== PALM, Paralemmin in Chlorocebus sabaeus ==

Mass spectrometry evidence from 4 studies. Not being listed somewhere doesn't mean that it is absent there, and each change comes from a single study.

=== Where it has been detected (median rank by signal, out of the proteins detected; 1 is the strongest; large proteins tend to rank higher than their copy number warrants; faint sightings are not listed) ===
COS-7 cells — #2200 of 7900 (1 study)
Vero E6 cells (Chlorocebus sabaeus with Severe acute respiratory syndrome coronavirus 2) — #2000 of 4400 (3 studies, 1500 to 4100)
Vero E6 cells — #2400 of 5100 (2 studies, 970 to 3900)